Drosophila melanogaster Dmel\CG6180, GH25425p

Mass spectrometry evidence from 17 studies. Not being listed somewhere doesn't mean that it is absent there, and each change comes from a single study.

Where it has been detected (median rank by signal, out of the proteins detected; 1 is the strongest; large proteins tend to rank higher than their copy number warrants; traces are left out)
  testis; #140 of 5700 (1 study)
  embryo; #150 of 1600 (1 study)
  head; #420 of 5300 (3 studies, 140 to 1200)
  larva; #650 of 5100 (2 studies, 350 to 960)
  S2R+ cells; #660 of 4200 (1 study)
  flight muscle; #510 of 2200 (1 study)
  midgut; #470 of 1900 (2 studies, 430 to 520)
  prepupa; #1000 of 6900 (1 study)
  S2 cells; #450 of 1400 (1 study)
  S2 cells (Drosophila melanogaster with Cricket paralysis virus); #460 of 1400 (1 study)
  whole body; #820 of 4300 (2 studies, 780 to 850)
  female reproductive tract; #790 of 1700 (1 study)

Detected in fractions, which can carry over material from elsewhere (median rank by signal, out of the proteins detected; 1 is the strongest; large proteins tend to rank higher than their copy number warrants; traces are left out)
  L2-4 cells, cytoplasm; #440 of 3300 (1 study)
  brain, mitochondria; #420 of 2000 (1 study)
  L2-4 cells, membranes; #650 of 3900 (1 study)
  L2-4 cells, soluble nuclear extract; #990 of 3800 (1 study)

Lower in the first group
  dissected guts of adult male Drosophila melanogaster | P. entomophila infection (6 h) vs uninfected | 1.5× (n=5)
  dissected guts of adult female Drosophila melanogaster | P. entomophila infection (16 h) vs uninfected | 1.7× (n=5)